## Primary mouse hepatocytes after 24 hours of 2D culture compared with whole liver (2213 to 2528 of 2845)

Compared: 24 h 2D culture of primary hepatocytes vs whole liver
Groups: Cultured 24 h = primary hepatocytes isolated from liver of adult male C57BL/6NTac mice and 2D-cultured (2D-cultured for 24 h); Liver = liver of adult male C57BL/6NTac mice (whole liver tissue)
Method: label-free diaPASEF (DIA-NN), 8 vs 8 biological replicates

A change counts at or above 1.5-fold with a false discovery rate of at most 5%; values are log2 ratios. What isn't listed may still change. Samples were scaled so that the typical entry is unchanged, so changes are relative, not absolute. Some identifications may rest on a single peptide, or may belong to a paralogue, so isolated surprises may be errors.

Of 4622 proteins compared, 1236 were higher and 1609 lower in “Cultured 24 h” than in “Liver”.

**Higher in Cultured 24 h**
Signal recognition particle subunit SRP54 (Srp54) [P14576]: +1.0, 8/8 agree; SWI/SNF-related matrix-associated actin-dependent regulator of chromatin subfamily A member 5 (Smarca5) [Q91ZW3]: +1.0, 8/8 agree; Major vault protein (Mvp) [Q9EQK5]: +1.0, 8/8 agree; APOBEC1 complementation factor (A1cf) [Q5YD48]: +1.0, 8/8 agree; Eukaryotic translation initiation factor 6 (Eif6) [O55135]: +1.0, 8/8 agree; Ectonucleoside triphosphate diphosphohydrolase 5 (Entpd5) [Q9WUZ9]: +1.0, 7/8 agree; RNA-binding protein 47 (Rbm47) [Q91WT8]: +1.0, 8/8 agree; Rho guanine nucleotide exchange factor 1 (Arhgef1) [Q61210]: +1.0, 8/8 agree; Cytochrome P450 2D9 (Cyp2d9) [P11714]: +1.0, 8/8 agree; Tyrosine-protein phosphatase non-receptor type 11 (Ptpn11) [P35235]: +1.0, 8/8 agree; Nicotinate phosphoribosyltransferase (Naprt) [Q8CC86]: +1.0, 8/8 agree; Ectonucleotide pyrophosphatase/phosphodiesterase family member 3 (Enpp3) [Q6DYE8]: +1.0, 8/8 agree; Adipocyte plasma membrane-associated protein (Apmap) [Q9D7N9]: +1.0, 8/8 agree.
Golgi SNAP receptor complex member 1 (Gosr1) [O88630]: +1.0, 8/8 agree; LYR motif-containing protein 4 (Lyrm4) [Q8K215]: +1.0, 8/8 agree; mRNA-decapping enzyme 1A (Dcp1a) [Q91YD3]: +1.0, 8/8 agree; ATP synthase F(0) complex subunit k, mitochondrial (Atp5mk) [Q78IK2]: +0.9, 7/8 agree; Cytochrome b-c1 complex subunit 8 (Uqcrq) [Q9CQ69]: +0.9, 8/8 agree; Regulation of nuclear pre-mRNA domain-containing protein 1A (Rprd1a) [Q8VDS4]: +0.9, 8/8 agree; Calpain-1 catalytic subunit (Capn1) [O35350]: +0.9, 8/8 agree; Histone H4 (H4c1) [P62806]: +0.9, 8/8 agree; Bifunctional polynucleotide phosphatase/kinase (Pnkp) [Q9JLV6]: +0.9, 8/8 agree; Mitoguardin 2 (Miga2) [Q8BK03]: +0.9, 8/8 agree; Protein SCO1 homolog, mitochondrial (Sco1) [Q5SUC9]: +0.9, 8/8 agree; Putative adenosylhomocysteinase 3 (Ahcyl2) [Q68FL4]: +0.9, 8/8 agree; Copine-1 (Cpne1) [Q8C166]: +0.9, 8/8 agree.
Splicing factor 3A subunit 1 (Sf3a1) [Q8K4Z5]: +0.9, 8/8 agree; SAFB-like transcription modulator (Sltm) [Q8CH25]: +0.9, 8/8 agree; NADH dehydrogenase [ubiquinone] 1 beta subcomplex subunit 10 (Ndufb10) [Q9DCS9]: +0.9, 8/8 agree; Large ribosomal subunit protein uL14 (Rpl23) [P62830]: +0.9, 8/8 agree; Small COPII coat GTPase SAR1A (Sar1a/Sar1b) [P36536]: +0.9, 8/8 agree; Napsin-A (Napsa) [O09043]: +0.9, 8/8 agree; ATP-dependent RNA helicase DDX3Y (Ddx3y/Ddx3x) [Q62095]: +0.9, 8/8 agree; Extended synaptotagmin-2 (Esyt2) [Q3TZZ7]: +0.9, 8/8 agree; Guanine nucleotide-exchange factor SEC12 (Preb) [Q9WUQ2]: +0.9, 8/8 agree; m-AAA protease-interacting protein 1, mitochondrial (Maip1) [Q8BHE8]: +0.9, 8/8 agree; General transcription factor IIE subunit 1 (Gtf2e1) [Q9D0D5]: +0.9, 8/8 agree; Acyl-coenzyme A thioesterase 1 (Acot1/Acot4) [O55137]: +0.9, 8/8 agree; Dynamin-like GTPase OPA1, mitochondrial (Opa1) [P58281]: +0.9, 8/8 agree.
UDP-glucuronosyltransferase 1A6 (Ugt1a6) [Q64435]: +0.9, 8/8 agree; Aldehyde dehydrogenase family 3 member A2 (Aldh3a2) [P47740]: +0.9, 8/8 agree; Succinate dehydrogenase assembly factor 1, mitochondrial (Sdhaf1) [Q3U276]: +0.9, 8/8 agree; Vacuolar protein-sorting-associated protein 25 (Vps25) [Q9CQ80]: +0.9, 8/8 agree; Macrosialin (Cd68) [P31996]: +0.9, 8/8 agree; ATP synthase F(0) complex subunit 8 (Mtatp8) [P03930]: +0.9, 7/8 agree; Prelamin-A/C (Lmna) [P48678]: +0.9, 8/8 agree; ADP-ribosylation factor-like protein 8A (Arl8a/Arl8b) [Q8VEH3]: +0.9, 7/8 agree; Polypyrimidine tract-binding protein 1 (Ptbp1) [P17225]: +0.9, 8/8 agree; Nuclear pore complex protein Nup155 (Nup155) [Q99P88]: +0.9, 8/8 agree; Mitochondrial-processing peptidase subunit alpha (Pmpca) [Q9DC61]: +0.9, 8/8 agree; Cytochrome c oxidase subunit 6A1, mitochondrial (Cox6a1) [P43024]: +0.9, 8/8 agree; Broad substrate specificity ATP-binding cassette transporter ABCG2 (Abcg2) [Q7TMS5]: +0.9, 8/8 agree.
Ataxin-10 (Atxn10) [P28658]: +0.9, 8/8 agree; Thiosulfate sulfurtransferase (Tst) [P52196]: +0.9, 8/8 agree; Ras-related protein Rab-2A (Rab2a) [P53994]: +0.9, 8/8 agree; 26S proteasome non-ATPase regulatory subunit 11 (Psmd11) [Q8BG32]: +0.9, 8/8 agree; Endoplasmic reticulum junction formation protein lunapark (Lnpk) [Q7TQ95]: +0.9, 8/8 agree; DnaJ homolog subfamily B member 11 (Dnajb11) [Q99KV1]: +0.9, 8/8 agree; GA-binding protein alpha chain (Gabpa) [Q00422]: +0.9, 8/8 agree; Importin subunit alpha-7 (Kpna6/Kpna1) [O35345]: +0.9, 8/8 agree; Transcriptional regulator protein Pur-beta (Purb) [O35295]: +0.9, 8/8 agree; HCLS1-associated protein X-1 (Hax1) [O35387]: +0.9, 8/8 agree; Kynurenine/alpha-aminoadipate aminotransferase, mitochondrial (Aadat) [Q9WVM8]: +0.9, 8/8 agree; Large ribosomal subunit protein mL46 (Mrpl46) [Q9EQI8]: +0.9, 8/8 agree; Large ribosomal subunit protein uL30 (Rpl7) [P14148]: +0.9, 8/8 agree.
Plastin-3 (Pls3) [Q99K51]: +0.9, 8/8 agree; Quinone oxidoreductase (Cryz) [P47199]: +0.9, 8/8 agree; Cell division cycle 5-like protein (Cdc5l) [Q6A068]: +0.9, 8/8 agree; Superoxide dismutase [Mn], mitochondrial (Sod2) [P09671]: +0.9, 8/8 agree; Succinate--CoA ligase [ADP/GDP-forming] subunit alpha, mitochondrial (Suclg1) [Q9WUM5]: +0.9, 8/8 agree; Bifunctional coenzyme A synthase (Coasy) [Q9DBL7]: +0.9, 8/8 agree; Large ribosomal subunit protein uL1m (Mrpl1) [Q99N96]: +0.9, 8/8 agree; Nucleolar protein 58 (Nop58) [Q6DFW4]: +0.9, 8/8 agree; Neurolysin, mitochondrial (Nln) [Q91YP2]: +0.9, 8/8 agree; 26S proteasome non-ATPase regulatory subunit 5 (Psmd5) [Q8BJY1]: +0.9, 8/8 agree; Ubiquitin carboxyl-terminal hydrolase 14 (Usp14) [Q9JMA1]: +0.9, 8/8 agree; ATP-dependent RNA helicase DDX19A (Ddx19a) [Q61655]: +0.9, 8/8 agree; Myb-binding protein 1A (Mybbp1a) [Q7TPV4]: +0.9, 8/8 agree.
Eukaryotic translation initiation factor 4 gamma 2 (Eif4g2) [Q62448]: +0.9, 8/8 agree; Pirin (Pir) [Q9D711]: +0.9, 8/8 agree; N-acetylneuraminate-9-phosphate synthase (Nans) [Q99J77]: +0.9, 8/8 agree; Oxaloacetate tautomerase FAHD1, mitochondrial (Fahd1) [Q8R0F8]: +0.9, 8/8 agree; Dual specificity mitogen-activated protein kinase kinase 1 (Map2k1/Map2k2) [P31938]: +0.9, 8/8 agree; Tight junction protein 2 (Tjp2) [Q9Z0U1]: +0.9, 8/8 agree; Sulfate anion transporter 1 (Slc26a1) [P58735]: +0.9, 8/8 agree; Ankyrin repeat and LEM domain-containing protein 2 (Ankle2) [Q6P1H6]: +0.9, 8/8 agree; Unconventional myosin-Ic (Myo1c) [Q9WTI7]: +0.9, 8/8 agree; Translation initiation factor IF-2, mitochondrial (Mtif2) [Q91YJ5]: +0.9, 7/8 agree; Heat shock 70 kDa protein 14 (Hspa14) [Q99M31]: +0.9, 8/8 agree; Cytochrome c oxidase assembly protein COX20, mitochondrial (Cox20) [Q9D7J4]: +0.9, 8/8 agree; Calpain-2 catalytic subunit (Capn2) [O08529]: +0.9, 7/8 agree.
Complement C4-B (C4b) [P01029]: +0.9, 8/8 agree; Prothrombin (F2) [P19221]: +0.9, 8/8 agree; Hemoglobin subunit epsilon-Y2 (Hbb-y) [P02104]: +0.9, 8/8 agree; NEDD4-binding protein 2-like 2 (N4bp2l2) [Q8JZS6]: +0.9, 8/8 agree; Methylmalonyl-CoA mutase, mitochondrial (Mmut) [P16332]: +0.9, 8/8 agree; Proton-coupled zinc antiporter SLC30A1 (Slc30a1) [Q60738]: +0.8, 8/8 agree; OCIA domain-containing protein 1 (Ociad1) [Q9CRD0]: +0.8, 8/8 agree; Single-stranded DNA-binding protein, mitochondrial (Ssbp1) [Q9CYR0]: +0.8, 8/8 agree; Serine/threonine-protein kinase OSR1 (Oxsr1) [Q6P9R2]: +0.8, 8/8 agree; Protein FAM3A (Fam3a) [Q9D8T0]: +0.8, 8/8 agree; Dihydrofolate reductase (Dhfr) [P00375]: +0.8, 8/8 agree; Hydroxyproline dehydrogenase (Prodh2) [Q8VCZ9]: +0.8, 7/8 agree; N-acetylglutamate synthase, mitochondrial (Nags) [Q8R4H7]: +0.8, 8/8 agree.
Carboxypeptidase Q (Cpq) [Q9WVJ3]: +0.8, 7/8 agree; Phosphatidylinositol-3-phosphatase SAC1 (Sacm1l) [Q9EP69]: +0.8, 8/8 agree; DENN domain-containing protein 4C (Dennd4c) [A6H8H2]: +0.8, 8/8 agree; Grancalcin (Gca) [Q8VC88]: +0.8, 8/8 agree; ER membrane protein complex subunit 4 (Emc4) [Q9CZX9]: +0.8, 8/8 agree; Serine/threonine-protein phosphatase 2A 55 kDa regulatory subunit B alpha isoform (Ppp2r2a) [Q6P1F6]: +0.8, 8/8 agree; SEC23-interacting protein (Sec23ip) [Q6NZC7]: +0.8, 8/8 agree; Brefeldin A-inhibited guanine nucleotide-exchange protein 2 (Arfgef2) [A2A5R2]: +0.8, 8/8 agree; 26S proteasome regulatory subunit 7 (Psmc2) [P46471]: +0.8, 8/8 agree; Hydroxyacyl-coenzyme A dehydrogenase, mitochondrial (Hadh) [Q61425]: +0.8, 6/8 agree; [Pyruvate dehydrogenase (acetyl-transferring)] kinase isozyme 1, mitochondrial (Pdk1) [Q8BFP9]: +0.8, 8/8 agree; Acyl-CoA (8-3)-desaturase (Fads1) [Q920L1]: +0.8, 8/8 agree; Scavenger receptor class B member 1 (Scarb1) [Q61009]: +0.8, 8/8 agree.
Succinate--CoA ligase [GDP-forming] subunit beta, mitochondrial (Suclg2) [Q9Z2I8]: +0.8, 8/8 agree; Mitochondrial import inner membrane translocase subunit TIM44 (Timm44) [O35857]: +0.8, 8/8 agree; Glutathione S-transferase theta-3 (Gstt3) [Q99L20]: +0.8, 8/8 agree; Small nuclear ribonucleoprotein G (Snrpg) [P62309]: +0.8, 8/8 agree; Inositol polyphosphate 1-phosphatase (Inpp1) [P49442]: +0.8, 8/8 agree; Coatomer subunit beta' (Copb2) [O55029]: +0.8, 8/8 agree; Ubiquitin carboxyl-terminal hydrolase 47 (Usp47) [Q8BY87]: +0.8, 8/8 agree; Alpha-soluble NSF attachment protein (Napa) [Q9DB05]: +0.8, 7/8 agree; Putative lipid scramblase CLPTM1 (Clptm1) [Q8VBZ3]: +0.8, 8/8 agree; Keratin, type II cytoskeletal 8 (Krt8/Vim/Des/…) [P11679]: +0.8, 8/8 agree; PDZ and LIM domain protein 5 (Pdlim5) [Q8CI51]: +0.8, 8/8 agree; Asparagine--tRNA ligase, cytoplasmic (Nars1) [Q8BP47]: +0.8, 8/8 agree; Destrin (Dstn) [Q9R0P5]: +0.8, 8/8 agree.
DnaJ homolog subfamily C member 21 (Dnajc21) [E9Q8D0]: +0.8, 8/8 agree; Exopolyphosphatase PRUNE1 (Prune1) [Q8BIW1]: +0.8, 8/8 agree; Activating signal cointegrator 1 complex subunit 2 (Ascc2) [Q91WR3]: +0.8, 8/8 agree; Aldo-keto reductase family 1 member A1 (Akr1a1) [Q9JII6]: +0.8, 7/8 agree; Dihydroorotate dehydrogenase (quinone), mitochondrial (Dhodh) [O35435]: +0.8, 8/8 agree; Nicotinamide phosphoribosyltransferase (Nampt) [Q99KQ4]: +0.8, 8/8 agree; tRNA (guanine(37)-N(1))-methyltransferase (Trmt5) [Q9D0C4]: +0.8, 8/8 agree; 14-3-3 protein epsilon (Ywhae) [P62259]: +0.8, 7/8 agree; Annexin A4 (Anxa4) [P97429]: +0.8, 8/8 agree; Epidermal growth factor receptor (Egfr) [Q01279]: +0.8, 8/8 agree; Murinoglobulin-2 (Mug2) [P28666]: +0.8, 8/8 agree; Large ribosomal subunit protein mL53 (Mrpl53) [Q9D1H8]: +0.8, 8/8 agree; N-acetyllactosaminide beta-1,3-N-acetylglucosaminyltransferase 2 (B3GNT2) [Q9Z222]: +0.8, 7/8 agree.
NAD-dependent protein deacetylase sirtuin-3 (Sirt3) [Q8R104]: +0.8, 7/8 agree; 3-keto-steroid reductase/17-beta-hydroxysteroid dehydrogenase 7 (Hsd17b7) [O88736]: +0.8, 8/8 agree; U4/U6 small nuclear ribonucleoprotein Prp3 (Prpf3) [Q922U1]: +0.8, 8/8 agree; Protein adenylyltransferase SelO, mitochondrial (Selenoo) [Q9DBC0]: +0.8, 8/8 agree; von Willebrand factor A domain-containing protein 8 (Vwa8) [Q8CC88]: +0.8, 8/8 agree; Transmembrane emp24 domain-containing protein 9 (Tmed9) [Q99KF1]: +0.8, 8/8 agree; Fumarate hydratase, mitochondrial (Fh) [P97807]: +0.8, 8/8 agree; Deoxyribonuclease-2-alpha (Dnase2) [P56542]: +0.8, 7/8 agree; Ribose-phosphate pyrophosphokinase 1 (Prps1) [Q9D7G0]: +0.8, 7/8 agree; Vitamin K-dependent protein C (Proc) [P33587]: +0.8, 8/8 agree; Elongation factor G, mitochondrial (Gfm1) [Q8K0D5]: +0.8, 8/8 agree; DNA repair protein XRCC1 (Xrcc1) [Q60596]: +0.8, 8/8 agree; N-myc-interactor (Nmi) [O35309]: +0.8, 8/8 agree.
Anion exchange protein 2 (Slc4a2) [P13808]: +0.8, 8/8 agree; RNA-binding protein 25 (Rbm25) [B2RY56]: +0.8, 8/8 agree.

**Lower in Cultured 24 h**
Transmembrane and coiled-coil domains protein 1 (Tmcc1) [Q69ZZ6]: -1.1, 8/8 agree; Tight junction-associated protein 1 (Tjap1) [Q9DCD5]: -1.1, 8/8 agree; MRG/MORF4L-binding protein (Mrgbp) [Q9DAT2]: -1.1, 8/8 agree; Gamma-soluble NSF attachment protein (Napg) [Q9CWZ7]: -1.1, 8/8 agree; Protein S100-A16 (S100a16) [Q9D708]: -1.1, 8/8 agree; Albumin (Alb) [P07724]: -1.1, 8/8 agree; Splicing factor 1 (Sf1) [Q64213]: -1.1, 8/8 agree; Calumenin (Calu) [O35887]: -1.1, 8/8 agree; Mitochondrial import inner membrane translocase subunit Tim10 (Timm10) [P62073]: -1.0, 8/8 agree; Actin-binding protein WASF2 (Wasf2) [Q8BH43]: -1.0, 8/8 agree; LIM and SH3 domain protein 1 (Lasp1) [Q61792]: -1.0, 8/8 agree; Myosin light polypeptide 6 (Myl6/Myl6b) [Q60605]: -1.0, 8/8 agree; Tumor protein D54 (Tpd52l2) [Q9CYZ2]: -1.0, 8/8 agree; Ladinin-1 (Lad1) [P57016]: -1.0, 8/8 agree; Hepcidin (Hamp) [Q9EQ21]: -1.0, 8/8 agree; Insulin receptor (Insr) [P15208]: -1.0, 8/8 agree; M-phase phosphoprotein 6 (Mphosph6) [Q9D1Q1]: -1.0, 8/8 agree; Cleavage stimulation factor subunit 2 (Cstf2) [Q8BIQ5]: -1.0, 8/8 agree; Peroxisomal coenzyme A diphosphatase NUDT7 (Nudt7) [Q99P30]: -1.0, 8/8 agree; CCHC-type zinc finger nucleic acid binding protein (Cnbp) [P53996]: -1.0, 7/8 agree; Caspase-6 (Casp6) [O08738]: -1.0, 8/8 agree; Arylsulfatase G (Arsg) [Q3TYD4]: -1.0, 7/7 agree; Elongin-C (Eloc) [P83940]: -1.0, 8/8 agree; Signal transducing adapter molecule 2 (Stam2) [O88811]: -1.0, 8/8 agree; Transthyretin (Ttr) [P07309]: -1.0, 8/8 agree; Nectin-2 (Nectin2) [P32507]: -1.0, 8/8 agree; Protein phosphatase 1G (Ppm1g) [Q61074]: -1.0, 8/8 agree.
Alpha-1-antitrypsin 1-5 (Serpina1e) [Q00898]: -1.0, 8/8 agree; Chromobox protein homolog 3 (Cbx3/Cbx1) [P23198]: -1.0, 7/8 agree; Rho GTPase-activating protein 21 (Arhgap21) [Q6DFV3]: -1.0, 5/5 agree; Formin-binding protein 1-like (Fnbp1l) [Q8K012]: -1.0, 8/8 agree; Leucine-rich repeat flightless-interacting protein 2 (Lrrfip2) [Q91WK0]: -1.0, 8/8 agree; Coiled-coil-helix-coiled-coil-helix domain-containing protein 5 (Chchd5) [Q9CQP3]: -1.0, 8/8 agree; Glutaredoxin-related protein 5, mitochondrial (Glrx5) [Q80Y14]: -1.0, 8/8 agree; UPF0449 protein C19orf25 homolog (Q9D7E4): -1.0, 8/8 agree; 6-pyruvoyl tetrahydrobiopterin synthase (Pts) [Q9R1Z7]: -1.0, 8/8 agree; BAG family molecular chaperone regulator 1 (Bag1) [Q60739]: -1.0, 8/8 agree; SWI/SNF-related matrix-associated actin-dependent regulator of chromatin subfamily A member 2 (Smarca2) [Q6DIC0]: -1.0, 8/8 agree; LYR motif-containing protein 9 (Lyrm9) [Q3UN90]: -1.0, 8/8 agree; Protein LSM14 homolog B (Lsm14b) [Q8CGC4]: -1.0, 8/8 agree; Small ribosomal subunit protein uS7m (Mrps7) [Q80X85]: -1.0, 8/8 agree; Cathepsin Z (Ctsz) [Q9WUU7]: -1.0, 8/8 agree; PSME3-interacting protein (Psme3ip1) [Q91WE2]: -1.0, 8/8 agree; Gem-associated protein 6 (Gemin6) [Q9CX53]: -1.0, 8/8 agree; Melanoma inhibitory activity protein 2 (Mia2) [Q91ZV0]: -1.0, 8/8 agree; Shootin-1 (Shtn1) [Q8K2Q9]: -1.0, 8/8 agree; Transmembrane protein 131 (Tmem131) [O70472]: -1.0, 8/8 agree; Vesicle transport through interaction with t-SNAREs homolog 1B (Vti1b) [O88384]: -1.0, 8/8 agree; Eukaryotic translation initiation factor 3 subunit J-A (Eif3j1) [Q3UGC7]: -1.0, 8/8 agree; Trinucleotide repeat-containing gene 6B protein (Tnrc6b) [Q8BKI2]: -1.0, 8/8 agree; Membrane-associated progesterone receptor component 1 (Pgrmc1) [O55022]: -1.0, 8/8 agree; U1 small nuclear ribonucleoprotein 70 kDa (Snrnp70) [Q62376]: -1.0, 8/8 agree; GSK3B-interacting protein (Gskip) [Q8BGR8]: -1.0, 8/8 agree; RNA-binding protein 8A (Rbm8a) [Q9CWZ3]: -1.0, 8/8 agree.
Inactive C-alpha-formylglycine-generating enzyme 2 (Sumf2) [Q8BPG6]: -1.0, 8/8 agree; Atrophin-1 (Atn1) [O35126]: -1.0, 6/6 agree; AFG2-interacting ribosome maturation factor (Airim) [Q499E6]: -1.0, 8/8 agree; GA-binding protein subunit beta-2 (Gabpb2) [P81069]: -1.0, 7/8 agree; Bromodomain-containing protein 7 (Brd7) [O88665]: -1.0, 8/8 agree; Golgi phosphoprotein 3-like (Golph3l) [Q8R088]: -1.0, 7/7 agree; Murinoglobulin-1 (Mug1) [P28665]: -1.0, 8/8 agree; Coxsackievirus and adenovirus receptor homolog (Cxadr) [P97792]: -1.0, 8/8 agree; Far upstream element-binding protein 1 (Fubp1) [Q91WJ8]: -1.0, 8/8 agree; Myosin regulatory light chain 12B (Myl12b/Myl9) [Q3THE2]: -1.0, 8/8 agree; DNA-directed RNA polymerase III subunit RPC9 (Crcp) [O35427]: -1.0, 8/8 agree; RNA polymerase-associated protein LEO1 (Leo1) [Q5XJE5]: -1.0, 8/8 agree; Small acidic protein (Smap) [Q9R0P4]: -1.0, 8/8 agree; Nuclear pore complex protein Nup98-Nup96 (Nup98) [Q6PFD9]: -1.0, 8/8 agree; Zinc finger CCCH domain-containing protein 8 (Zc3h8) [Q9JJ48]: -1.0, 8/8 agree; Tyrosine-protein phosphatase non-receptor type 12 (Ptpn12) [P35831]: -1.0, 8/8 agree; Vacuolar protein sorting-associated protein 37C (Vps37c) [Q8R105]: -1.0, 8/8 agree; Arpin (Arpin) [Q9D0A3]: -1.0, 8/8 agree; 5'(3')-deoxyribonucleotidase, cytosolic type (Nt5c) [Q9JM14]: -1.0, 8/8 agree; Molybdopterin synthase sulfur carrier subunit (Mocs2) [Q9Z224]: -1.0, 8/8 agree; Charged multivesicular body protein 6 (Chmp6) [P0C0A3]: -1.0, 8/8 agree; Mitochondrial fission regulator 1-like (Mtfr1l) [Q9CWE0]: -1.0, 8/8 agree; Protein eva-1 homolog A (Eva1a) [Q91WM6]: -1.0, 8/8 agree; Nuclear receptor corepressor 2 (Ncor2) [Q9WU42]: -1.0, 8/8 agree; Interleukin-18-binding protein (Il18bp) [Q9Z0M9]: -1.0, 8/8 agree; Zinc finger CCCH domain-containing protein 13 (Zc3h13) [E9Q784]: -1.0, 7/7 agree; Signal transducing adapter molecule 1 (Stam) [P70297]: -1.0, 8/8 agree.
CKLF-like MARVEL transmembrane domain-containing protein 4 (Cmtm4) [Q8CJ61]: -1.0, 8/8 agree; Serine/arginine-rich splicing factor 2 (Srsf2) [Q62093]: -1.0, 8/8 agree; Glia maturation factor beta (Gmfb) [Q9CQI3]: -1.0, 8/8 agree; Ubiquitin-conjugating enzyme E2 variant 2 (Ube2v2) [Q9D2M8]: -1.0, 8/8 agree; Pre-mRNA-splicing factor SPF27 (Bcas2) [Q9D287]: -1.0, 8/8 agree; Ran-binding protein 3 (Ranbp3) [Q9CT10]: -1.0, 8/8 agree; Coiled-coil domain-containing protein 9 (Ccdc9) [Q8VC31]: -1.0, 8/8 agree; Palmitoyltransferase ZDHHC5 (Zdhhc5) [Q8VDZ4]: -1.0, 8/8 agree; WW domain-binding protein 4 (Wbp4) [Q61048]: -1.0, 7/8 agree; Perilipin-3 (Plin3) [Q9DBG5]: -1.0, 8/8 agree; Steroid receptor RNA activator 1 (Sra1) [Q80VJ2]: -1.0, 8/8 agree; Interleukin-6 receptor subunit beta (Il6st) [Q00560]: -1.0, 8/8 agree; Large ribosomal subunit protein bL34m (Mrpl34) [Q99N91]: -1.0, 8/8 agree; Trafficking kinesin-binding protein 1 (Trak1) [Q6PD31]: -1.0, 8/8 agree; Protein FAM234A (Fam234a) [Q8C0Z1]: -1.0, 8/8 agree; Ubiquitin-associated protein 1 (Ubap1) [Q8BH48]: -1.0, 8/8 agree; TRAF-type zinc finger domain-containing protein 1 (Trafd1) [Q3UDK1]: -1.0, 8/8 agree; Epsin-1 (Epn1) [Q80VP1]: -1.0, 8/8 agree; Prefoldin subunit 5 (Pfdn5) [Q9WU28]: -1.0, 8/8 agree; Target of Myb1 membrane trafficking protein (Tom1) [O88746]: -1.0, 8/8 agree; Iron-sulfur cluster assembly 2 homolog, mitochondrial (Isca2) [Q9DCB8]: -0.9, 8/8 agree; N(G),N(G)-dimethylarginine dimethylaminohydrolase 1 (Ddah1) [Q9CWS0]: -0.9, 8/8 agree; Tropomyosin alpha-1 chain (Tpm1) [P58771]: -0.9, 8/8 agree; ADP-ribosylation factor GTPase-activating protein 2 (Arfgap2) [Q99K28]: -0.9, 8/8 agree; Single Ig IL-1-related receptor (Sigirr) [Q9JLZ8]: -0.9, 8/8 agree; RNA-binding motif, single-stranded-interacting protein 1 (Rbms1) [Q91W59]: -0.9, 8/8 agree; SR-related and CTD-associated factor 8 (Scaf8) [Q6DID3]: -0.9, 8/8 agree.
Asialoglycoprotein receptor 1 (Asgr1) [P34927]: -0.9, 8/8 agree; Ubiquitin-conjugating enzyme E2 R2 (Ube2r2) [Q6ZWZ2]: -0.9, 8/8 agree; DNA-directed RNA polymerase II subunit RPB4 (Polr2d) [Q9D7M8]: -0.9, 8/8 agree; Tetratricopeptide repeat protein 4 (Ttc4) [Q8R3H9]: -0.9, 8/8 agree; Major urinary protein 17 (Mup17/Mup1/Mup2) [B5X0G2]: -0.9, 8/8 agree; Phospholipid phosphatase 3 (Plpp3) [Q99JY8]: -0.9, 8/8 agree; CD2-associated protein (Cd2ap) [Q9JLQ0]: -0.9, 8/8 agree; Acidic leucine-rich nuclear phosphoprotein 32 family member E (Anp32e) [P97822]: -0.9, 7/8 agree; TP53-regulated inhibitor of apoptosis 1 (Triap1) [Q9D8Z2]: -0.9, 8/8 agree; Lysosomal protective protein (Ctsa) [P16675]: -0.9, 8/8 agree; Arf-GAP domain and FG repeat-containing protein 1 (Agfg1) [Q8K2K6]: -0.9, 8/8 agree; Protein deacetylase HDAC6 (Hdac6) [Q9Z2V5]: -0.9, 7/7 agree; Ubiquitin-conjugating enzyme E2 R1 (Cdc34) [Q8CFI2]: -0.9, 8/8 agree; Pericentriolar material 1 protein (Pcm1) [Q9R0L6]: -0.9, 7/8 agree; 6-phosphogluconolactonase (Pgls) [Q9CQ60]: -0.9, 7/8 agree; Actin-related protein 2/3 complex subunit 5-like protein (Arpc5l) [Q9D898]: -0.9, 8/8 agree; Replication protein A 14 kDa subunit (Rpa3) [Q9CQ71]: -0.9, 8/8 agree; PC4 and SFRS1-interacting protein (Psip1) [Q99JF8]: -0.9, 8/8 agree; Ubiquitin-conjugating enzyme E2 G1 (Ube2g1) [P62254]: -0.9, 8/8 agree; Transforming acidic coiled-coil-containing protein 2 (Tacc2) [Q9JJG0]: -0.9, 8/8 agree; Leukocyte surface antigen CD47 (Cd47) [Q61735]: -0.9, 8/8 agree; Hsc70-interacting protein (St13) [Q99L47]: -0.9, 8/8 agree; DnaJ homolog subfamily C member 28 (Dnajc28) [Q8VCE1]: -0.9, 8/8 agree; Homer protein homolog 1 (Homer1) [Q9Z2Y3]: -0.9, 8/8 agree; RNA-binding protein 4 (Rbm4/Rbm4b) [Q8C7Q4]: -0.9, 8/8 agree; Electron transfer flavoprotein regulatory factor 1 (Etfrf1) [Q91V16]: -0.9, 8/8 agree; Pre-mRNA-splicing factor SYF2 (Syf2) [Q9D198]: -0.9, 8/8 agree.
Rho-related GTP-binding protein RhoG (Rhog) [P84096]: -0.9, 8/8 agree; Ephexin-1 (Ngef) [Q8CHT1]: -0.9, 7/8 agree; Large ribosomal subunit protein uL22 (Rpl17) [Q9CPR4]: -0.9, 8/8 agree; Arginine/serine-rich protein 1 (Rsrp1) [Q3UC65]: -0.9, 8/8 agree; Cell growth-regulating nucleolar protein (Lyar) [Q08288]: -0.9, 8/8 agree; Galectin-3-binding protein (Lgals3bp) [Q07797]: -0.9, 8/8 agree; Isoaspartyl peptidase/L-asparaginase (Asrgl1) [Q8C0M9]: -0.9, 8/8 agree; Centrosome-associated protein 350 (Cep350) [E9Q309]: -0.9, 8/8 agree; Calponin-3 (Cnn3) [Q9DAW9]: -0.9, 8/8 agree; Solute carrier organic anion transporter family member 2B1 (Slco2b1) [Q8BXB6]: -0.9, 8/8 agree; Protein PRRC2B (Prrc2b) [Q7TPM1]: -0.9, 8/8 agree; Large ribosomal subunit protein mL40 (Mrpl40) [Q9Z2Q5]: -0.9, 8/8 agree; H/ACA ribonucleoprotein complex subunit 2 (Nhp2) [Q9CRB2]: -0.9, 8/8 agree; AN1-type zinc finger protein 5 (Zfand5) [O88878]: -0.9, 8/8 agree; Aftiphilin (Aftph) [Q80WT5]: -0.9, 8/8 agree; Pleckstrin homology domain-containing family A member 6 (Plekha6) [Q7TQG1]: -0.9, 8/8 agree; Mediator of DNA damage checkpoint protein 1 (Mdc1) [Q5PSV9]: -0.9, 6/6 agree; Protein FAM114A2 (Fam114a2) [Q8VE88]: -0.9, 8/8 agree; Translationally-controlled tumor protein (Tpt1) [P63028]: -0.9, 8/8 agree; Tropomyosin beta chain (Tpm2) [P58774]: -0.9, 7/8 agree; Large ribosomal subunit protein eL36 (Rpl36) [P47964]: -0.9, 8/8 agree; Large ribosomal subunit protein bL32m (Mrpl32) [Q9DCI9]: -0.9, 8/8 agree; Neurogenic locus notch homolog protein 2 (Notch2) [O35516]: -0.9, 8/8 agree.